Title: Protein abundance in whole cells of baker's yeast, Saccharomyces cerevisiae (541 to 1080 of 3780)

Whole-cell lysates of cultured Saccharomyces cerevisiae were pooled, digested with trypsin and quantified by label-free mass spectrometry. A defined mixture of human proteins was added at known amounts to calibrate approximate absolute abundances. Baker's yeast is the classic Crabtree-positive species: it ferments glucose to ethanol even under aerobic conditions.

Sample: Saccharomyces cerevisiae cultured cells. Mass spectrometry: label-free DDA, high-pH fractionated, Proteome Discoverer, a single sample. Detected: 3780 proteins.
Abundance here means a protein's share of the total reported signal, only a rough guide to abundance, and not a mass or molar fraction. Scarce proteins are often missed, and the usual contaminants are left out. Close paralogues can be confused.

YPL225W [Q08971]: 140 ppm; RPT5 [P33297]: 140 ppm; YGR054W [P53235]: 140 ppm; FAA1 [P30624]: 140 ppm; CCT6 [P39079]: 140 ppm; CTP1 [P38152]: 140 ppm; EHT1 [P38295]: 140 ppm; NPT1 [P39683]: 140 ppm; YPT7 [P32939]: 140 ppm; ABF2 [Q02486]: 140 ppm; TOM40 [P23644]: 140 ppm.
RVB2 [Q12464]: 140 ppm; ODC2 [Q99297]: 140 ppm; NOP2 [P40991]: 130 ppm; ARO3 [P14843]: 130 ppm; GIP3 [Q03016]: 130 ppm; CCT5 [P40413]: 130 ppm; SAC1 [P32368]: 130 ppm; CIT2 [P08679]: 130 ppm; YRB1 [P41920]: 130 ppm; ERG11 [P10614]: 130 ppm; ATP3 [P38077]: 130 ppm.
HSP78 [P33416]: 130 ppm; RPN5 [Q12250]: 130 ppm; YKT6 [P36015]: 130 ppm; PET10 [P36139]: 130 ppm; CIS3 [P47001]: 130 ppm; RPN11 [P43588]: 130 ppm; CYC1 [P00044]: 130 ppm; PHB1 [P40961]: 130 ppm; GLC7 [P32598]: 130 ppm; RPN12 [P32496]: 130 ppm; TPM1 [P17536]: 130 ppm.
RIM1 [P32445]: 120 ppm; MLC1 [P53141]: 120 ppm; UTP10 [P42945]: 120 ppm; FPR4 [Q06205]: 120 ppm; TUP1 [P16649]: 120 ppm; SCL1 [P21243]: 120 ppm; DBP5 [P20449]: 120 ppm; RPT2 [P40327]: 120 ppm; VPS13 [Q07878]: 120 ppm; PRS4 [P38063]: 120 ppm; GPD1 [Q00055]: 120 ppm.
SFM1 [Q12314]: 120 ppm; TUB1 [P09733]: 120 ppm; TIM9 [O74700]: 120 ppm; SMT3 [Q12306]: 120 ppm; GUK1 [P15454]: 120 ppm; NUP82 [P40368]: 120 ppm; ZPR1 [P53303]: 120 ppm; PRE8 [P23639]: 120 ppm; TPA1 [P40032]: 120 ppm; RPN7 [Q06103]: 120 ppm; CRM1 [P30822]: 120 ppm.
PRE3 [P38624]: 120 ppm; PRS5 [Q12265]: 120 ppm; GLR1 [P41921]: 120 ppm; STE24 [P47154]: 120 ppm; MKT1 [P40850]: 110 ppm; MYO1 [P08964]: 110 ppm; DBP3 [P20447]: 110 ppm; TY2A-OR1 [Q12439]: 110 ppm; RNA1 [P11745]: 110 ppm; IDI1 [P15496]: 110 ppm; PIM1 [P36775]: 110 ppm.
URA5 [P13298]: 110 ppm; NUP2 [P32499]: 110 ppm; PRP43 [P53131]: 110 ppm; HCR1 [Q05775]: 110 ppm; LSC1 [P53598]: 110 ppm; YPR1 [Q12458]: 110 ppm; RPT4 [P53549]: 110 ppm; KRE33 [P53914]: 110 ppm; GCS1 [P35197]: 110 ppm; YER156C [P40093]: 110 ppm; MTR4 [P47047]: 110 ppm.
GAS1 [P22146]: 110 ppm; ALO1 [P54783]: 110 ppm; NCP1 [P16603]: 110 ppm; FPR3 [P38911]: 110 ppm; GPD2 [P41911]: 110 ppm; YPT32 [P51996]: 110 ppm; MAM33 [P40513]: 110 ppm; YNK1 [P36010]: 110 ppm; NAT1 [P12945]: 100 ppm; PRE10 [P21242]: 100 ppm; SRO9 [P25567]: 100 ppm.
YCP4 [P25349]: 100 ppm; AAH1 [P53909]: 100 ppm; YPT31 [P38555]: 100 ppm; FRD1 [P32614]: 100 ppm; PRE6 [P40303]: 100 ppm; NOG2 [P53742]: 100 ppm; ARP2 [P32381]: 100 ppm; VTC4 [P47075]: 100 ppm; RVB1 [Q03940]: 100 ppm; RRP12 [Q12754]: 100 ppm; SRP1 [Q02821]: 100 ppm.
TY1A-NL1 [Q12391]: 100 ppm; SEC61 [P32915]: 100 ppm; ATP17 [Q06405]: 100 ppm; RRF1 [P38771]: 100 ppm; PST2 [Q12335]: 100 ppm; SPT6 [P23615]: 100 ppm; GLY1 [P37303]: 100 ppm; CBF5 [P33322]: 99 ppm; SRP54 [P20424]: 99 ppm; MAP1 [Q01662]: 99 ppm; YMR099C [Q03161]: 99 ppm.
HXT4 [P32467]: 99 ppm; COX6 [P00427]: 98 ppm; VAC8 [P39968]: 98 ppm; OYE3 [P41816]: 98 ppm; EXG1 [P23776]: 98 ppm; TIM44 [Q01852]: 98 ppm; PRE9 [P23638]: 97 ppm; CDC28 [P00546]: 97 ppm; ERG2 [P32352]: 97 ppm; RFA1 [P22336]: 97 ppm; SHB17 [P36136]: 97 ppm.
CMD1 [P06787]: 96 ppm; NUG1 [P40010]: 96 ppm; MDH3 [P32419]: 96 ppm; POL30 [P15873]: 96 ppm; STO1 [P34160]: 95 ppm; YIP3 [P53633]: 95 ppm; VMA6 [P32366]: 95 ppm; MRT4 [P33201]: 94 ppm; RHO1 [P06780]: 94 ppm; LEA1 [Q08963]: 94 ppm; ATP7 [P30902]: 93 ppm.
DHH1 [P39517]: 93 ppm; ENP1 [P38333]: 93 ppm; MYO2 [P19524]: 93 ppm; PCM1 [P38628]: 93 ppm; RSP5 [P39940]: 92 ppm; ZRT1 [P32804]: 92 ppm; PHB2 [P50085]: 91 ppm; GGA2 [P38817]: 91 ppm; ARP3 [P47117]: 91 ppm; SPT5 [P27692]: 91 ppm; SSH1 [P38353]: 91 ppm.
RPC40 [P07703]: 91 ppm; RPN3 [P40016]: 90 ppm; MGE1 [P38523]: 90 ppm; NHP6A [P11632]: 90 ppm; SOF1 [P33750]: 89 ppm; PUT2 [P07275]: 89 ppm; AAP1 [P37898]: 89 ppm; PUF6 [Q04373]: 89 ppm; PTC2 [P39966]: 89 ppm; PRS3 [P38689]: 89 ppm; BNA1 [P47096]: 89 ppm.
NMD3 [P38861]: 88 ppm; YCF1 [P39109]: 88 ppm; COX4 [P04037]: 88 ppm; MRH1 [Q12117]: 87 ppm; ACB1 [P31787]: 87 ppm; HMG1 [P12683]: 87 ppm; YLR179C [Q06252]: 87 ppm; NUM1 [Q00402]: 87 ppm; SEC7 [P11075]: 86 ppm; MSS116 [P15424]: 86 ppm; COX2 [P00410]: 86 ppm.
SDH1 [Q00711]: 86 ppm; MCK1 [P21965]: 86 ppm; GDE1 [Q02979]: 86 ppm; MRP8 [P35719]: 86 ppm; NAP1 [P25293]: 85 ppm; NSP1 [P14907]: 85 ppm; PAN1 [P32521]: 85 ppm; LSC2 [P53312]: 85 ppm; RKI1 [Q12189]: 84 ppm; CDC39 [P25655]: 84 ppm; DPH2 [P32461]: 84 ppm.
SRV2 [P17555]: 83 ppm; CHO2 [P05374]: 83 ppm; CBR1 [P38626]: 82 ppm; UTP22 [P53254]: 82 ppm; MXR1 [P40029]: 82 ppm; PDR16 [P53860]: 81 ppm; GAS5 [Q08193]: 81 ppm; PMT1 [P33775]: 81 ppm; PMC1 [P38929]: 81 ppm; RRP4 [P38792]: 81 ppm; ADE8 [P04161]: 81 ppm.
PYP1 [P53981]: 80 ppm; UTP4 [Q06679]: 80 ppm; RBG1 [P39729]: 80 ppm; TUB3 [P09734]: 79 ppm; AIM9 [P40053]: 79 ppm; MAS2 [P11914]: 79 ppm; EIS1 [Q05050]: 79 ppm; GLO3 [P38682]: 79 ppm; MTC1 [P47018]: 79 ppm; TIF6 [Q12522]: 79 ppm; SFA1 [P32771]: 79 ppm.
URA6 [P15700]: 79 ppm; TIM50 [Q02776]: 78 ppm; RPL37A [P49166]: 78 ppm; QCR10 [P37299]: 78 ppm; ERB1 [Q04660]: 78 ppm; MDN1 [Q12019]: 78 ppm; RHO3 [Q00245]: 78 ppm; SSO1 [P32867]: 78 ppm; PDX3 [P38075]: 77 ppm; GCV3 [P39726]: 77 ppm; TRM1 [P15565]: 77 ppm.
SSO2 [P39926]: 77 ppm; RPN10 [P38886]: 77 ppm; MCR1 [P36060]: 76 ppm; BCY1 [P07278]: 76 ppm; VIP1 [Q06685]: 76 ppm; RPT3 [P33298]: 76 ppm; CYT1 [P07143]: 75 ppm; RBL2 [P48606]: 75 ppm; NOP4 [P37838]: 75 ppm; SHP1 [P34223]: 75 ppm; SEC18 [P18759]: 74 ppm.
YBT1 [P32386]: 74 ppm; HCH1 [P53834]: 74 ppm; ACH1 [P32316]: 73 ppm; SUI1 [P32911]: 73 ppm; SUMO-conjugating enzyme UBC9 (Chain 1-158) (P63279ups): 73 ppm; DNM1 [P54861]: 73 ppm; RPN8 [Q08723]: 73 ppm; CUB1 [Q08977]: 73 ppm; PGM1 [P33401]: 73 ppm; AIP1 [P46680]: 73 ppm; YOR1 [P53049]: 73 ppm.
SLA2 [P33338]: 72 ppm; CPS1 [P27614]: 72 ppm; GIS2 [P53849]: 72 ppm; RRP9 [Q06506]: 72 ppm; YNR021W [P53723]: 71 ppm; OLE1 [P21147]: 71 ppm; NFS1 [P25374]: 71 ppm; EFM5 [P53200]: 71 ppm; ASP1 [P38986]: 71 ppm; RET2 [P43621]: 70 ppm; GSH1 [P32477]: 70 ppm.
MET1 [P36150]: 70 ppm; NCE102 [Q12207]: 70 ppm; CRP1 [P38845]: 69 ppm; SRP72 [P38688]: 69 ppm; EBP2 [P36049]: 69 ppm; PSE1 [P32337]: 68 ppm; LAP3 [Q01532]: 67 ppm; LHP1 [P33399]: 67 ppm; PRS1 [P32895]: 67 ppm; YHI9 [P38765]: 67 ppm; PTC3 [P34221]: 66 ppm.
NOP12 [Q08208]: 66 ppm; THO1 [P40040]: 66 ppm; HAM1 [P47119]: 66 ppm; NOC2 [P39744]: 66 ppm; YRO2 [P38079]: 65 ppm; RDL1 [Q12305]: 65 ppm; KAP95 [Q06142]: 65 ppm; CDC42 [P19073]: 65 ppm; GAS3 [Q03655]: 65 ppm; PHO13 [P19881]: 65 ppm; TKL2 [P33315]: 64 ppm.
HFA1 [P32874]: 64 ppm; PRE2 [P30656]: 64 ppm; COX5A [P00424]: 64 ppm; NUP120 [P35729]: 64 ppm; HSP26 [P15992]: 64 ppm; YOL098C [Q12496]: 64 ppm; APT1 [P49435]: 64 ppm; SEC63 [P14906]: 64 ppm; EMC1 [P25574]: 64 ppm; GDI1 [P39958]: 63 ppm; LSB3 [P43603]: 63 ppm.
SSD1 [P24276]: 62 ppm; YKR018C [P36114]: 62 ppm; ERG5 [P54781]: 62 ppm; ERG3 [P32353]: 62 ppm; FSH1 [P38777]: 62 ppm; PRE1 [P22141]: 62 ppm; BDH1 [P39714]: 62 ppm; TOM22 [P49334]: 61 ppm; TWF1 [P53250]: 61 ppm; BMS1 [Q08965]: 61 ppm; HSP31 [Q04432]: 61 ppm.
TCB3 [Q03640]: 61 ppm; RSC8 [P43609]: 60 ppm; CDC3 [P32457]: 60 ppm; YHR112C [P38716]: 60 ppm; TPS1 [Q00764]: 60 ppm; QRI1 [P43123]: 60 ppm; NIP7 [Q08962]: 59 ppm; GCD6 [P32501]: 59 ppm; TPS3 [P38426]: 59 ppm; WBP1 [P33767]: 59 ppm; NOP13 [P53883]: 59 ppm.
SFB3 [P38810]: 59 ppm; NPA3 [P47122]: 59 ppm; GRE3 [P38715]: 59 ppm; HOG1 [P32485]: 59 ppm; PGA3 [Q12746]: 59 ppm; URA3 [P03962]: 58 ppm; SXM1 [Q04175]: 58 ppm; NHP6B [P11633]: 58 ppm; MAK21 [Q12176]: 58 ppm; IKI3 [Q06706]: 58 ppm; MDM38 [Q08179]: 58 ppm.
FSF1 [Q12029]: 57 ppm; UBC1 [P21734]: 57 ppm; CYR1 [P08678]: 57 ppm; SPN1 [Q06505]: 57 ppm; RLP7 [P40693]: 56 ppm; RAS2 [P01120]: 56 ppm; RLP24 [Q07915]: 56 ppm; ARO7 [P32178]: 56 ppm; NIT3 [P49954]: 56 ppm; PEP4 [P07267]: 56 ppm; RRP3 [P38712]: 55 ppm.
FES1 [P38260]: 55 ppm; PRO1 [P32264]: 55 ppm; NOP7 [P53261]: 55 ppm; CLC1 [P17891]: 55 ppm; SRP40 [P32583]: 55 ppm; NAN1 [Q02931]: 55 ppm; AMD1 [P15274]: 55 ppm; ARA1 [P38115]: 55 ppm; ELO3 [P40319]: 55 ppm; TOM5 [P80967]: 54 ppm; PDR5 [P33302]: 54 ppm.
ECM29 [P38737]: 54 ppm; SEY1 [Q99287]: 54 ppm; UBP6 [P43593]: 54 ppm; ERP1 [Q05359]: 54 ppm; FCY2 [P17064]: 54 ppm; CHS6 [P40955]: 54 ppm; YMR315W [Q04869]: 54 ppm; YMR027W [Q04371]: 54 ppm; SCW4 [P53334]: 54 ppm; FAA4 [P47912]: 54 ppm; SLC1 [P33333]: 54 ppm.
MIC60 [P36112]: 53 ppm; NOP10 [Q6Q547]: 53 ppm; RPA49 [Q01080]: 53 ppm; POB3 [Q04636]: 53 ppm; UTP20 [P35194]: 53 ppm; CTR9 [P89105]: 53 ppm; MET2 [P08465]: 52 ppm; KRI1 [P42846]: 52 ppm; DRE2 [P36152]: 52 ppm; ISW1 [P38144]: 52 ppm; CDC10 [P25342]: 52 ppm.
CAF20 [P12962]: 52 ppm; SBA1 [P28707]: 52 ppm; POL5 [P39985]: 52 ppm; VMA10 [P48836]: 51 ppm; ATP20 [Q12233]: 51 ppm; MEF1 [P25039]: 51 ppm; CDC37 [P06101]: 51 ppm; TPD3 [P31383]: 51 ppm; RSN1 [Q03516]: 51 ppm; TIF4632 [P39936]: 50 ppm; CYC8 [P14922]: 50 ppm.
RAP1 [P11938]: 50 ppm; HEK2 [P38199]: 50 ppm; RVS161 [P25343]: 50 ppm; ERG27 [Q12452]: 50 ppm; CKA2 [P19454]: 50 ppm; FMP52 [P40008]: 49 ppm; UTR2 [P32623]: 49 ppm; PMR1 [P13586]: 49 ppm; ARC35 [P53731]: 49 ppm; PUS1 [Q12211]: 49 ppm; PEX11 [Q12462]: 49 ppm.
DSK2 [P48510]: 49 ppm; PFY1 [P07274]: 49 ppm; MSC7 [P38694]: 49 ppm; REX3 [Q12090]: 49 ppm; PAN5 [P38787]: 48 ppm; GCN20 [P43535]: 48 ppm; ERV29 [P53337]: 48 ppm; SRP68 [P38687]: 48 ppm; TIM11 [P81449]: 48 ppm; BRX1 [Q08235]: 48 ppm; YJL055W [P47044]: 48 ppm.
YPT52 [P36018]: 48 ppm; DOP1 [Q03921]: 48 ppm; ZRC1 [P20107]: 48 ppm; YKL091C [P33324]: 48 ppm; DIS3 [Q08162]: 48 ppm; KRE6 [P32486]: 48 ppm; PUS7 [Q08647]: 48 ppm; NMA111 [P53920]: 47 ppm; TAF14 [P35189]: 47 ppm; RIP1 [P08067]: 47 ppm; PRD1 [P25375]: 47 ppm.
RNQ1 [P25367]: 47 ppm; EMP47 [P43555]: 47 ppm; POM152 [P39685]: 47 ppm; RRB1 [Q04225]: 47 ppm; PWP2 [P25635]: 47 ppm; MRI1 [Q06489]: 47 ppm; CAJ1 [P39101]: 47 ppm; FAA3 [P39002]: 47 ppm; IPI3 [P53877]: 47 ppm; VPS21 [P36017]: 47 ppm; CIR1 [P42940]: 47 ppm.
ERG28 [P40030]: 46 ppm; PNO1 [Q99216]: 46 ppm; NAM7 [P30771]: 46 ppm; DUT1 [P33317]: 46 ppm; RIB4 [P50861]: 46 ppm; PAT1 [P25644]: 46 ppm; YDL124W [Q07551]: 46 ppm; SYP1 [P25623]: 46 ppm; URA4 [P20051]: 46 ppm; EMP24 [P32803]: 46 ppm; SER2 [P42941]: 46 ppm.
RPF2 [P36160]: 46 ppm; RGD1 [P38339]: 46 ppm; HXT7 [P39004]: 46 ppm; IST2 [P38250]: 45 ppm; GDA1 [P32621]: 45 ppm; RNR3 [P21672]: 45 ppm; RPA43 [P46669]: 45 ppm; NFU1 [P32860]: 45 ppm; ACP1 [P32463]: 45 ppm; PRE7 [P23724]: 45 ppm; LCB2 [P40970]: 45 ppm.
YMR124W [P39523]: 45 ppm; COX9 [P07255]: 45 ppm; MNN2 [P38069]: 45 ppm; PEP1 [P32319]: 45 ppm; ATP15 [P21306]: 44 ppm; URB1 [P34241]: 44 ppm; ENT3 [P47160]: 44 ppm; SPB1 [P25582]: 44 ppm; TMA22 [P47089]: 44 ppm; CUE5 [Q08412]: 44 ppm; MET16 [P18408]: 44 ppm.
YOR283W [Q12040]: 44 ppm; CDC12 [P32468]: 44 ppm; VMA8 [P32610]: 44 ppm; KTR1 [P27810]: 43 ppm; TMA108 [P40462]: 43 ppm; TMA20 [P89886]: 43 ppm; TUM1 [Q08686]: 43 ppm; DPH5 [P32469]: 43 ppm; MRPL3 [P36516]: 43 ppm; SVF1 [Q05515]: 43 ppm; TRM8 [Q12009]: 43 ppm.
ERG26 [P53199]: 43 ppm; ARD1 [P07347]: 42 ppm; BNA6 [P43619]: 42 ppm; DBP10 [Q12389]: 42 ppm; STH1 [P32597]: 42 ppm; MDY2 [Q12285]: 42 ppm; CYM1 [P32898]: 42 ppm; NUP159 [P40477]: 42 ppm; USO1 [P25386]: 42 ppm; YPR148C [Q06523]: 41 ppm; DIM1 [P41819]: 41 ppm.
Lysozyme C (Chain 19-148) (P61626ups): 41 ppm; NIF3 [P53081]: 41 ppm; YTM1 [Q12024]: 41 ppm; PGA2 [P53903]: 41 ppm; MNP1 [P53163]: 41 ppm; YAR1 [P46683]: 41 ppm; ARC40 [P38328]: 41 ppm; RTG2 [P32608]: 41 ppm; UTP9 [P38882]: 41 ppm; GAR1 [P28007]: 40 ppm; NHP2 [P32495]: 40 ppm.
DBP9 [Q06218]: 40 ppm; MEU1 [Q07938]: 40 ppm; MAS1 [P10507]: 40 ppm; Alpha-lactalbumin (Chain 20-142) (P00709ups): 40 ppm; TRP4 [P07285]: 40 ppm; PHO85 [P17157]: 40 ppm; SLA1 [P32790]: 40 ppm; PNC1 [P53184]: 40 ppm; NET1 [P47035]: 40 ppm; AIM45 [Q12480]: 40 ppm; LSM4 [P40070]: 40 ppm.
FOL1 [P53848]: 40 ppm; OSH7 [P38755]: 40 ppm; DOA1 [P36037]: 40 ppm; OPI3 [P05375]: 39 ppm; RIB3 [Q99258]: 39 ppm; RSM7 [P47150]: 39 ppm; SMC2 [P38989]: 39 ppm; ETT1 [Q08421]: 39 ppm; HXT6 [P39003]: 39 ppm; RBG2 [P53295]: 39 ppm; SRY1 [P36007]: 39 ppm.
BBC1 [P47068]: 39 ppm; PGM2 [P37012]: 38 ppm; BNA4 [P38169]: 38 ppm; VPS74 [Q06385]: 38 ppm; QNS1 [P38795]: 38 ppm; OST1 [P41543]: 38 ppm; RSC2 [Q06488]: 38 ppm; RPB8 [P20436]: 38 ppm; SDA1 [P53313]: 38 ppm; CHD1 [P32657]: 38 ppm; TSR1 [Q07381]: 38 ppm.
RPN13 [O13563]: 38 ppm; RPO31 [P04051]: 38 ppm; ELP2 [P42935]: 38 ppm; UTP13 [Q05946]: 38 ppm; YSC84 [P32793]: 38 ppm; TPM2 [P40414]: 38 ppm; MDJ1 [P35191]: 38 ppm; APL5 [Q08951]: 38 ppm; CHO1 [P08456]: 38 ppm; LSM12 [P38828]: 38 ppm; GLK1 [P17709]: 37 ppm.
SHE10 [P53075]: 37 ppm; SEC16 [P48415]: 37 ppm; CIR2 [Q08822]: 37 ppm; MSS51 [P32335]: 37 ppm; DIP2 [Q12220]: 37 ppm; COX13 [P32799]: 37 ppm; UBP3 [Q01477]: 37 ppm; CEX1 [Q12453]: 37 ppm; YLR419W [Q06698]: 37 ppm; HRP1 [Q99383]: 37 ppm; YBL036C [P38197]: 37 ppm.
RDI1 [Q12434]: 37 ppm; SEC17 [P32602]: 37 ppm; PPT1 [P53043]: 37 ppm; DCS1 [Q06151]: 36 ppm; MAP2 [P38174]: 36 ppm; YDL086W [Q07505]: 36 ppm; PRP22 [P24384]: 36 ppm; GRX5 [Q02784]: 36 ppm; YME1 [P32795]: 36 ppm; SMI1 [P32566]: 36 ppm; RSA4 [P25382]: 36 ppm.
RAS1 [P01119]: 36 ppm.